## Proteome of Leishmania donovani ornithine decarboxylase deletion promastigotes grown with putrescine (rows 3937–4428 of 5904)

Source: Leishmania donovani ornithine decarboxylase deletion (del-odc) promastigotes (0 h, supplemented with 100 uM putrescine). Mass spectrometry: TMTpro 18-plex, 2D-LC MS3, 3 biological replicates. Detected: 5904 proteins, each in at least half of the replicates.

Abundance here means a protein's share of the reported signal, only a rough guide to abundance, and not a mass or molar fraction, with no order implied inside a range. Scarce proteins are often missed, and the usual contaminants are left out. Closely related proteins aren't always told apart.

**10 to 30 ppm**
* EXTRA_0002 ([Puromycin] N-acetyltransferase sequence from SR translation [1-600])
* LDBPK_010010 (Uncharacterized protein)
* LDBPK_010030 (Kinesin-like protein)
* LDBPK_010200 (LMWPc domain-containing protein)
* LDBPK_010570 (Uncharacterized protein)
* LDBPK_010620 (Rab-GTPase-TBC domain family protein)
* LDBPK_013370 (Uncharacterized protein)
* LDBPK_020040 (Uncharacterized protein)
* LDBPK_020110 (U1-type domain-containing protein)
* LDBPK_020540 (Protein kinase, putative)
* LDBPK_021560 (Uncharacterized protein)
* LDBPK_030060 (Uncharacterized protein)
* LDBPK_030320 (Uncharacterized protein)
* LDBPK_030330 (Protein kinase, putative)
* LDBPK_030390 (MFS transporter, putative)
* LDBPK_030430 (TLD domain protein, conserved)
* LDBPK_030460 (Ankyrin repeats (3 copies) family protein)
* LDBPK_030490 (Uncharacterized protein)
* LDBPK_030610 (Uncharacterized protein)
* LDBPK_030630 (Uncharacterized protein)
* LDBPK_030700 (Uncharacterized protein)
* LDBPK_030780 (Uncharacterized protein)
* LDBPK_030790 (6-phosphofructo-2-kinase/fructose-2,6-biphospha ta se,putative)
* LDBPK_040050 (Uncharacterized protein)
* LDBPK_040410 (C-type lectin domain-containing protein)
* LDBPK_040520 (Uncharacterized protein)
* LDBPK_040560 (DENN domain-containing protein)
* LDBPK_040820 (Peptide deformylase)
* LDBPK_041200 (Uncharacterized protein)
* LDBPK_041220 (Leucine Rich repeat, putative)
* LDBPK_050370 (Uncharacterized protein)
* LDBPK_050480 (Monocarboxylate transporter-like protein)
* LDBPK_050530 (Kinetoplast-associated protein-like protein)
* LDBPK_050610 (SURP motif domain-containing protein)
* LDBPK_050630 (Kinesin, putative)
* LDBPK_050650 (Leucine Rich repeat family protein)
* LDBPK_050900 (Surface antigen-like protein)
* LDBPK_051180 (Uncharacterized protein)
* LDBPK_060190 (Uncharacterized protein)
* LDBPK_060340 (Oligopeptidase B-like protein)
* LDBPK_060830 (Uncharacterized protein)
* LDBPK_060840 (Uncharacterized protein)
* LDBPK_061000 (DUF3883 domain-containing protein)
* LDBPK_061150 (Uncharacterized protein)
* LDBPK_061180 (BRCT domain-containing protein)
* LDBPK_070090 (RAVE complex protein Rav1 C-terminal domain-containing protein)
* LDBPK_070320 (Protein kinase, putative)
* LDBPK_070400 (Hypothetical_protein_conserved)
* LDBPK_070640 (Sel1 repeat family protein)
* LDBPK_070740 (Uncharacterized protein)
* LDBPK_070870 (6-phosphofructo-2-kinase-like protein)
* LDBPK_071160 (FeS_assembly_P domain-containing protein)
* LDBPK_080380 (Uncharacterized protein)
* LDBPK_080390 (Uncharacterized protein)
* LDBPK_080470 (Uncharacterized protein)
* LDBPK_080640 (Uncharacterized protein)
* LDBPK_080660 (J domain-containing protein)
* LDBPK_080800 (Uncharacterized protein)
* LDBPK_080860 (Uncharacterized protein)
* LDBPK_080910 (EF-hand domain-containing protein)
* LDBPK_081110 (MIX domain-containing protein)
* LDBPK_090060 (N-acetylglucosaminylphosphatidylinositol deacetylase)
* LDBPK_090160 (Checkpoint with forkhead and RING finger domains protein)
* LDBPK_090400 (DNA replication licensing factor MCM4)
* LDBPK_090750 (Uncharacterized protein)
* LDBPK_090780 (Uncharacterized protein)
* LDBPK_091340 (Uncharacterized protein)
* LDBPK_091470 (Glycosyl hydrolase 47 family protein)
* LDBPK_091520 (J domain-containing protein)
* LDBPK_100220 (Uncharacterized protein)
* LDBPK_100230 (Uncharacterized protein)
* LDBPK_100320 (Uncharacterized protein)
* LDBPK_100350 (Uncharacterized protein)
* LDBPK_100740 (HEAT repeat family protein)
* LDBPK_100870 (Hypothetical_protein_conserved)
* LDBPK_101010 (Uncharacterized protein)
* LDBPK_101430 (Uncharacterized protein)
* LDBPK_110030 (Uncharacterized protein)
* LDBPK_110130 (NGG1 interacting factor 3-like protein)
* LDBPK_110180 (PUA domain-containing protein)
* LDBPK_110190 (DEAD-boc ATP-dependent (RNA) helicase, putative)
* LDBPK_110430 (Uncharacterized protein)
* LDBPK_110510 (Transcription modulator/accessory protein, putative)
* LDBPK_110610 (CCHC-type domain-containing protein)
* LDBPK_110940 (Uncharacterized protein)
* LDBPK_120105 (ornithine decarboxylase)
* LDBPK_120170 (Ubiquitin hydrolase, putative)
* LDBPK_120530 (Integral membrane bound transporter domain-containing protein)
* LDBPK_120550 (Uncharacterized protein)
* LDBPK_120570 (Uncharacterized protein)
* LDBPK_120600 (Uncharacterized protein)
* LDBPK_120630 (Uncharacterized protein)
* LDBPK_120900 (FAM91 C-terminus family protein)
* LDBPK_120920 (Serine peptidase, putative)
* LDBPK_130200 (FYVE-type domain-containing protein)
* LDBPK_130310 (Uncharacterized protein)
* LDBPK_130710 (Succinate dehydrogenase assembly factor 3)
* LDBPK_131590 (Phospholipid-transporting ATPase)
* LDBPK_140110 (J domain-containing protein)
* LDBPK_140290 (NAD-dependent epimerase/dehydratase domain-containing protein)
* LDBPK_140420 (Uncharacterized protein)
* LDBPK_140540 (Ion_trans_2 domain-containing protein)
* LDBPK_140550 (Ion transport protein-like protein)
* LDBPK_140800 (Elongation of fatty acids protein)
* LDBPK_140890 (Protein kinase, putative)
* LDBPK_140960 (Protein phosphatase 2C-like protein)
* LDBPK_141200 (WD domain, G-beta repeat family protein)
* LDBPK_141480 (GOLD domain-containing protein)
* LDBPK_141520 (Uncharacterized protein)
* LDBPK_150770 (protein-histidine N-methyltransferase)
* LDBPK_150990 (Calmodulin-like protein)
* LDBPK_151000 (Uncharacterized protein)
* LDBPK_151020 (Sulfhydryl oxidase)
* LDBPK_151270 (Ubiquitin-fold modifier-conjugating enzyme 1)
* LDBPK_160370 (Uncharacterized protein)
* LDBPK_160440 (Uncharacterized protein)
* LDBPK_160640 (Peptidyl-prolyl cis-trans isomerase)
* LDBPK_160940 (Snf7, putative)
* LDBPK_161270 (CULLIN_2 domain-containing protein)
* LDBPK_161290 (Uncharacterized protein)
* LDBPK_161480 (Trafficking protein particle complex subunit)
* LDBPK_161570 (Kinesin, putative)
* LDBPK_161660 (Uncharacterized protein)
* LDBPK_161720 (Uncharacterized protein)
* LDBPK_170150 (Receptor-type adenylate cyclase b)
* LDBPK_170280 (Guanine nucleotide-binding protein subunit beta-like protein)
* LDBPK_170500 (Mic1 domain-containing protein)
* LDBPK_170550 (Protein kinase, putative)
* LDBPK_170730 (EF-hand domain-containing protein)
* LDBPK_170770 (Protein kinase, putative)
* LDBPK_171050 (PCIF1_WW domain-containing protein)
* LDBPK_171230 (SAM_MT_RSMB_NOP domain-containing protein)
* LDBPK_171300 (Uncharacterized protein)
* LDBPK_171430 (Ubiquitin-like domain-containing protein)
* LDBPK_171570 (Rab-GAP TBC domain-containing protein)
* LDBPK_180030 (RRM domain-containing protein)
* LDBPK_180080 (3Beta_HSD domain-containing protein)
* LDBPK_180480 (Uracil-DNA glycosylase)
* LDBPK_180650 (Serine/threonine kinase-like protein, putative)
* LDBPK_180810 (Ethanolamine phosphotransferase, putative)
* LDBPK_180840 (Uncharacterized protein)
* LDBPK_181040 (PhoD-like phosphatase metallophosphatase domain-containing protein)
* LDBPK_181320 (C3H1-type domain-containing protein)
* LDBPK_190160 (Integral membrane protein)
* LDBPK_190260 (Uncharacterized protein)
* LDBPK_190640 (Extracellular receptor, putative)
* LDBPK_190990 (tRNA pseudouridine synthase A-like protein)
* LDBPK_191000 (Cir_N domain-containing protein)
* LDBPK_200100 (Uncharacterized protein)
* LDBPK_200200 (Uncharacterized protein)
* LDBPK_200270 (Deoxyhypusine synthase-like)
* LDBPK_200320 (ZZ-type domain-containing protein)
* LDBPK_200350 (Uncharacterized protein)
* LDBPK_200510 (Gamma-glutamylcyclotransferase)
* LDBPK_200530 (Transmembrane protein 231)
* LDBPK_200560 (RNA polymerase subunit, putative)
* LDBPK_200660 (Uncharacterized protein)
* LDBPK_201280 (Raptor_N domain-containing protein)
* LDBPK_201400 (RNasePH-like protein)
* LDBPK_201530 (Zinc-binding phosphatase, putative)
* LDBPK_201630 (Uncharacterized protein)
* LDBPK_201710 (Uncharacterized protein)
* LDBPK_210070 (Uncharacterized protein)
* LDBPK_210110 (Uncharacterized protein)
* LDBPK_210270 (Uncharacterized protein)
* LDBPK_210320 (Pentatricopeptide repeat domain family protein)
* LDBPK_210430 (RTR1-type domain-containing protein)
* LDBPK_210640 (CID domain-containing protein)
* LDBPK_210750 (Uncharacterized protein)
* LDBPK_210780 (Uncharacterized protein)
* LDBPK_210860 (Uncharacterized protein)
* LDBPK_210950 (Uncharacterized protein)
* LDBPK_211010 (Uncharacterized protein)
* LDBPK_211120 (Aspartyl-tRNA synthetase)
* LDBPK_211190 (PDCD2_C domain-containing protein)
* LDBPK_211250 (Epsilon tubulin, putative)
* LDBPK_211570 (Uncharacterized protein)
* LDBPK_211600 (PB1 domain-containing protein)
* LDBPK_211630 (Uncharacterized protein)
* LDBPK_211800 (Uncharacterized protein)
* LDBPK_212050 (RNA-binding regulatory protein (Pumilio family), putative)
* LDBPK_212060 (Calcium uniporter protein)
* LDBPK_212220 (Uncharacterized protein)
* LDBPK_220006 (Uncharacterized protein)
* LDBPK_220740 (Pre-mRNA-splicing factor 18)
* LDBPK_220830 (Uncharacterized protein)
* LDBPK_220850 (Galactose oxidase, central domain family protein)
* LDBPK_220860 (Trichohyalin)
* LDBPK_220940 (Lactamase_B domain-containing protein)
* LDBPK_221160 (Flagellar attachment zone protein 1 conserved domain-containing protein)
* LDBPK_221400 (Uncharacterized protein)
* LDBPK_221510 (Uncharacterized protein)
* LDBPK_230370 (Uncharacterized protein)
* LDBPK_230550 (Uncharacterized protein)
* LDBPK_230560 (SET domain-containing protein)
* LDBPK_230960 (SET domain-containing protein)
* LDBPK_230970 (Transmembrane protein)
* LDBPK_231130 (Uncharacterized protein)
* LDBPK_231250 (Uncharacterized protein)
* LDBPK_231320 (Stealth_CR2 domain-containing protein)
* LDBPK_231440 (S-adenosyl-methyltransferase mraW-like protein)
* LDBPK_231690 (Palmitoyltransferase)
* LDBPK_231700 (Palmitoyltransferase)
* LDBPK_240190 (Transcription elongation factor-like protein)
* LDBPK_240230 (WD repeat protein)
* LDBPK_240380 (Ppg3-related protein-like protein)
* LDBPK_240500 (Protein phosphatase 1 regulatory subunit 22)
* LDBPK_240630 (Ubiquitin carboxyl-terminal hydrolase)
* LDBPK_240940 (Hypothetical_protein_conserved)
* LDBPK_241100 (DNAJ domain protein, putative)
* LDBPK_241110 (Hypothetical predicted multipass transmembrane protein)
* LDBPK_241130 (Formin, putative)
* LDBPK_241150 (PLAC8 family protein)
* LDBPK_241170 (EF-hand domain-containing protein)
* LDBPK_241180 (DNA-directed RNA polymerase)
* LDBPK_241210 (SURF6 domain-containing protein)
* LDBPK_241270 (Uncharacterized protein)
* LDBPK_241310 (Amastin-like surface protein-like protein)
* LDBPK_241330 (DNAJ-domain protein, putative)
* LDBPK_241420 (Uncharacterized protein)
* LDBPK_241720 (Uncharacterized protein)
* LDBPK_241940 (SPRY domain-containing protein)
* LDBPK_241980 (Uncharacterized protein)
* LDBPK_242040 (Uncharacterized protein)
* LDBPK_242090 (Phosphatidylinositol 3-kinase)
* LDBPK_242260 (Vacuolar protein sorting-associated protein 54 N-terminal domain-containing protein)
* LDBPK_250020 (N-terminal acetyltransferase complex ard1 subunit homolog, putative)
* LDBPK_250090 (t-SNARE coiled-coil homology domain-containing protein)
* LDBPK_250110 (Uncharacterized protein)
* LDBPK_250460 (G domain-containing protein)
* LDBPK_250620 (Raptor_N domain-containing protein)
* LDBPK_250860 (Uncharacterized protein)
* LDBPK_250890 (Uncharacterized protein)
* LDBPK_250950 (SLBP_RNA_bind domain-containing protein)
* LDBPK_250960 (Uncharacterized protein)
* LDBPK_251280 (Uncharacterized protein)
* LDBPK_251350 (DNA-directed RNA polymerase ii)
* LDBPK_251410 (TAP42-like family protein)
* LDBPK_251480 (Exonuclease domain-containing protein)
* LDBPK_251770 (Uncharacterized protein)
* LDBPK_251910 (SLBP_RNA_bind domain-containing protein)
* LDBPK_252130 (Helicase-like protein, putative)
* LDBPK_252150 (Rieske domain-containing protein)
* LDBPK_252280 (Vacuolar protein sorting-like protein)
* LDBPK_252360 (Transmembrane protein)
* LDBPK_252480 (Adenylate kinase, putative)
* LDBPK_252490 (Integral membrane protein)
* LDBPK_260050 ([RNA-polymerase]-subunit kinase)
* LDBPK_260070 (Uncharacterized protein)
* LDBPK_260280 (Cleavage and polyadenylation specificity factor subunit 5)
* LDBPK_260350 (Uncharacterized protein)
* LDBPK_260720 (Regulator of chromosome condensation (RCC1) repeat, putative)
* LDBPK_261300 (Uncharacterized protein)
* LDBPK_261320 (DNA ligase k alpha, putative)
* LDBPK_261380 (Guanine nucleotide-binding protein subunit beta-like protein)
* LDBPK_261580 (U-box domain-containing protein)
* LDBPK_261880 (Leucine Rich repeat family protein)
* LDBPK_261900 (Uncharacterized protein)
* LDBPK_262010 (Uncharacterized protein)
* LDBPK_262170 (Flagellar attachment zone protein 1 conserved domain-containing protein)
* LDBPK_262480 (Uncharacterized protein)
* LDBPK_270100 (Protein kinase, putative)
* LDBPK_270150 (C3H1-type domain-containing protein)
* LDBPK_270200 (C3H1-type domain-containing protein)
* LDBPK_271040 (Retinoic acid induced 16-like family protein)
* LDBPK_271240 (JmjC domain-containing protein)
* LDBPK_271330 (Ethanolamine kinase, putative)
* LDBPK_271450 (DNA-directed RNA polymerase II-like protein)
* LDBPK_271560 (Hereditary spastic paraplegia protein strumpellin family protein)
* LDBPK_271570 (Adenylyltransferase and sulfurtransferase MOCS3 homolog)
* LDBPK_271790 (Endo/exonuclease Mre11, putative)
* LDBPK_271820 (Uncharacterized protein)
* LDBPK_271980 (Uncharacterized protein)
* LDBPK_272420 (Protein kinase, putative)
* LDBPK_280330 (Uncharacterized protein)
* LDBPK_280420 (Uncharacterized protein)
* LDBPK_280660 (Protein kinase, putative)
* LDBPK_280740 (BTB domain-containing protein)
* LDBPK_280800 (Uncharacterized protein)
* LDBPK_280860 (Calmodulin-like protein)
* LDBPK_280970 (Uncharacterized protein)
* LDBPK_281290 (Uncharacterized protein)
* LDBPK_281500 (Uncharacterized protein)
* LDBPK_282170 (NADH dehydrogenase [ubiquinone] 1 alpha subcomplex subunit 13)
* LDBPK_282200 (DNA-directed RNA polymerase-like protein)
* LDBPK_282560 (WW domain-containing protein)
* LDBPK_282810 (IQ calmodulin-binding motif family protein)
* LDBPK_283050 (Uncharacterized protein)
* LDBPK_283130 (Component of oligomeric Golgi complex 8)
* LDBPK_290070 (QA-SNARE protein putative)
* LDBPK_290110 (Uncharacterized protein)
* LDBPK_290190 (RanBP2-type domain-containing protein)
* LDBPK_290200 (Uncharacterized protein)
* LDBPK_290310 (FHA domain-containing protein)
* LDBPK_290610 (DNA helicase)
* LDBPK_291530 (AP complex subunit sigma)
* LDBPK_291640 (Uncharacterized protein)
* LDBPK_291670 (GTPase activator protein, putative)
* LDBPK_291780 (ATP-binding cassette protein subfamily H, member 2, putative)
* LDBPK_292630 (SP-RING-type domain-containing protein)
* LDBPK_292890 (Mitochondrial carrier protein-like protein)
* LDBPK_300090 (Chromatin target of PRMT1 protein C-terminal domain-containing protein)
* LDBPK_300130 (Lysine--tRNA ligase)
* LDBPK_300570 (LMBR1-like membrane family protein)
* LDBPK_300660 (Uncharacterized protein)
* LDBPK_301000 (Spindle pole body component)
* LDBPK_301090 (DNAj-like protein)
* LDBPK_301150 (WW domain-containing protein)
* LDBPK_301470 (Ama1 protein, putative)
* LDBPK_302010 (Uncharacterized protein)
* LDBPK_302100 (Alcohol dehydrogenase, putative)
* LDBPK_302450 (TPR repeat family protein)
* LDBPK_302760 (Uncharacterized protein)
* LDBPK_302960 (Uncharacterized protein)
* LDBPK_303110 (SAM-dependent MTase TRM10-type domain-containing protein)
* LDBPK_303280 (Uncharacterized protein)
* LDBPK_303320 (Uncharacterized protein)
* LDBPK_310040 (RING-CH-type domain-containing protein)
* LDBPK_310330 (CRAL-TRIO domain-containing protein)
* LDBPK_310500 (Uncharacterized protein)
* LDBPK_310610 (Amino acid transporter aATP11, putative)
* LDBPK_311200 (Cytochrome b5 heme-binding domain-containing protein)
* LDBPK_311250 (Uncharacterized protein)
* LDBPK_311740 (CULLIN_2 domain-containing protein)
* LDBPK_311800 (TLC domain-containing protein)
* LDBPK_312930 (Uncharacterized protein)
* LDBPK_312970 (Uncharacterized protein)
* LDBPK_313040 (Uncharacterized protein)
* LDBPK_313270 (Uncharacterized protein)
* LDBPK_320060 (Uncharacterized protein)
* LDBPK_320100 (FCP1 homology domain-containing protein)
* LDBPK_320130 (Uncharacterized protein)
* LDBPK_320170 (Uncharacterized protein)
* LDBPK_320510 (Uncharacterized protein)
* LDBPK_320540 (Uncharacterized protein)
* LDBPK_320700 (Uncharacterized protein)
* LDBPK_320770 (Outer_row_dynein-assembly_protein_7/GeneDB:LmjF.3 2.0730)
* LDBPK_320810 (RIC1 domain-containing protein)
* LDBPK_321280 (Uncharacterized protein)
* LDBPK_321380 (Uncharacterized protein)
* LDBPK_321410 (Uncharacterized protein)
* LDBPK_321450 (Uncharacterized protein)
* LDBPK_321530 (MIP-T3 domain-containing protein)
* LDBPK_321550 (rRNA processing family protein)
* LDBPK_321700 (Uncharacterized protein)
* LDBPK_321710 (Uncharacterized protein)
* LDBPK_322140 (Calpain-like cysteine peptidase, putative)
* LDBPK_322240 (Uncharacterized protein)
* LDBPK_322370 (Uncharacterized protein)
* LDBPK_322650 (Uncharacterized protein)
* LDBPK_322720 (WD domain, G-beta repeat family protein)
* LDBPK_322740 (Uncharacterized protein)
* LDBPK_322770 (Superoxide dismutase)
* LDBPK_323090 (Uncharacterized protein)
* LDBPK_323550 (B box-type domain-containing protein)
* LDBPK_323780 (PH domain-containing protein)
* LDBPK_323850 (Uncharacterized protein)
* LDBPK_323950 (Uncharacterized protein)
* LDBPK_330240 (Palmitoyltransferase)
* LDBPK_330450 (Uncharacterized protein)
* LDBPK_330480 (Deoxyribodipyrimidine photolyase, putative)
* LDBPK_330720 (Protein phosphatase 2A regulatory subunit, putative)
* LDBPK_330810 (Uncharacterized protein)
* LDBPK_330900 (Uncharacterized protein)
* LDBPK_331100 (Uncharacterized protein)
* LDBPK_331140 (YEATS family, putative)
* LDBPK_331190 (Integral membrane protein)
* LDBPK_331270 (Uncharacterized protein)
* LDBPK_331420 (QA-SNARE protein putative)
* LDBPK_331770 (GlcNAc-PI synthesis protein)
* LDBPK_331840 (Macrophage migration inhibitory factor-like protein)
* LDBPK_331880 (LisH domain-containing protein)
* LDBPK_331920 (Uncharacterized protein)
* LDBPK_332130 (Calpain protease-like protein)
* LDBPK_332290 (Uncharacterized protein)
* LDBPK_332710 (Uncharacterized protein)
* LDBPK_332920 (BEACH domain-containing protein)
* LDBPK_332930 (GTP-binding protein, putative)
* LDBPK_332960 (Uncharacterized protein)
* LDBPK_333090 (Uncharacterized protein)
* LDBPK_333170 (Uncharacterized protein)
* LDBPK_340110 (Uncharacterized protein)
* LDBPK_340200 (Methyltransferase domain family protein)
* LDBPK_340260 (Uncharacterized protein)
* LDBPK_340360 (AAA domain-containing protein)
* LDBPK_340390 (Conserved oligomeric Golgi complex subunit 6)
* LDBPK_340420 (Uncharacterized protein)
* LDBPK_340650 (Uncharacterized protein)
* LDBPK_340750 (Uncharacterized protein)
* LDBPK_341780 (IQ calmodulin-binding motif family protein)
* LDBPK_341820 (ABC transmembrane type-1 domain-containing protein)
* LDBPK_341830 (Uncharacterized protein)
* LDBPK_342070 (Uncharacterized protein)
* LDBPK_342080 (Uncharacterized protein)
* LDBPK_342290 (Uncharacterized protein)
* LDBPK_342540 (PH-like domain-containing protein)
* LDBPK_342640 (Tuzin, putative)
* LDBPK_342670 (ATP/GTP-binding protein-like 5)
* LDBPK_342710 (Serine O-acetyltransferase)
* LDBPK_342770 (Uncharacterized protein)
* LDBPK_342920 (CCHC-type domain-containing protein)
* LDBPK_342940 (Uncharacterized protein)
* LDBPK_343100 (Uncharacterized protein)
* LDBPK_343170 (Uncharacterized protein)
* LDBPK_343360 (Uncharacterized protein)
* LDBPK_343380 (Adenosine kinase)
* LDBPK_344000 (Zinc knuckle family protein)
* LDBPK_344020 (Serine/threonine-protein phosphatase)
* LDBPK_344070 (Uncharacterized protein)
* LDBPK_350060 (Uncharacterized protein)
* LDBPK_350090 (Uncharacterized protein)
* LDBPK_350150 (Uncharacterized protein)
* LDBPK_350220 (Uncharacterized protein)
* LDBPK_350720 (Endo/exonuclease/phosphatase domain-containing protein)
* LDBPK_350810 (Actin-like protein, putative)
* LDBPK_350830 (Uncharacterized protein)
* LDBPK_351020 (Non-specific serine/threonine protein kinase)
* LDBPK_351090 (Uncharacterized protein)
* LDBPK_351180 (Rhodanese domain-containing protein)
* LDBPK_351520 (Uncharacterized protein)
* LDBPK_351690 (Uncharacterized protein)
* LDBPK_351790 (tRNA-uridine aminocarboxypropyltransferase)
* LDBPK_352060 (DUF4205 domain-containing protein)
* LDBPK_352100 (Uncharacterized protein)
* LDBPK_352210 (Uncharacterized protein)
* LDBPK_352360 (Uncharacterized protein)
* LDBPK_352620 (Uncharacterized protein)
* LDBPK_352660 (FCP1 homology domain-containing protein)
* LDBPK_353100 (CCHC-type domain-containing protein)
* LDBPK_353400 (TP_methylase domain-containing protein)
* LDBPK_353530 (Uncharacterized protein)
* LDBPK_353550 (Uncharacterized protein)
* LDBPK_353660 (Peptidyl-prolyl cis-trans isomerase (Cyclophilin), putative)
* LDBPK_353920 (DDB1- and CUL4-associated factor 13)
* LDBPK_354110 (Protein kinase, putative)
* LDBPK_354160 (Uncharacterized protein)
* LDBPK_354170 (5'-deoxynucleotidase)
* LDBPK_354250 (BBS1 domain-containing protein)
* LDBPK_354660 (Phosphatidylserine decarboxylase)
* LDBPK_354730 (Small nuclear RNA gene activation protein (SNAP) 50, putative)
* LDBPK_354900 (Hypothetical_protein_conserved)
* LDBPK_355080 (SPRY domain/HECT-domain (Ubiquitin-transferase))
* LDBPK_355140 (G domain-containing protein)
* LDBPK_355150 (Hypothetical_protein_conserved)
* LDBPK_355180 (G domain-containing protein)
* LDBPK_355240 (Uncharacterized protein)
* LDBPK_355290 (SAC3_GANP domain-containing protein)
* LDBPK_360160 (Fructose-6-phosphate2-kinase/fructose-2,6-bisph os phatase-likeprotein)
* LDBPK_360170 (Uncharacterized protein)
* LDBPK_360300 (TFIIS central domain-containing protein)
* LDBPK_360430 (PDZ domain-containing protein)
* LDBPK_360670 (DNAJ protein-like protein)
* LDBPK_360750 (KREPA4, putative)
* LDBPK_360770 (Uncharacterized protein)
* LDBPK_360810 (Uncharacterized protein)
* LDBPK_360860 (General transcription factor IIH subunit 4)
* LDBPK_360980 (RNA editing complex protein MP67)
* LDBPK_361500 (N-terminal region of Chorein, a TM vesicle-mediated sorter family protein)
* LDBPK_361600 (ELMO domain-containing protein)
* LDBPK_361720 (Universal minicircle sequence binding protein (UMSBP), putative)
* LDBPK_361750 (Queuosine salvage protein)
* LDBPK_361850 (Uncharacterized protein)
* LDBPK_361950 (Uncharacterized protein)
* LDBPK_361980 (G protein gamma domain-containing protein)
* LDBPK_362150 (Uncharacterized protein)
* LDBPK_362390 (Guanylate kinase-like protein)
* LDBPK_362690 (Uncharacterized protein)
* LDBPK_362740 (Folylpolyglutamate synthetase)
* LDBPK_362760 (Protein kinase, putative)
* LDBPK_362830 (Centrosomal protein POC5)
* LDBPK_362870 (D-aminoacyl-tRNA deacylase)
* LDBPK_362940 (Uncharacterized protein)
* LDBPK_363130 (Bromo domain-containing protein)
* LDBPK_363170 (Exosome complex exonuclease rrp41, putative)
* LDBPK_363210 (Cullin-like protein)
* LDBPK_363310 (Tubulin-folding cofactor C)
* LDBPK_363370 (Uncharacterized protein)
* LDBPK_363380 (Oxidoreductase, putative)
* LDBPK_363640 (Small acidic protein)
* LDBPK_364010 (Uncharacterized protein)
* LDBPK_364580 (HECT domain-containing protein)
* LDBPK_364940 (Guanine nucleotide-binding protein subunit beta-like protein)
* LDBPK_365070 (Leucine Rich repeat, putative)
* LDBPK_365580 (Protein kinase, putative)
* LDBPK_365810 (GOLD domain-containing protein)
* LDBPK_365890 (Cyclin, N-terminal domain family protein)
* LDBPK_366230 (Uncharacterized protein)
* LDBPK_366480 (Flagellum transition zone component, putative)
* LDBPK_366520 (Carboxypeptidase, putative)
* LDBPK_366770 (Histidine secretory acid phosphatase, putative)
* LDBPK_367160 (EF-hand domain-containing protein)
* LDBPK_367350 (Cytochrome c oxidase subunit I)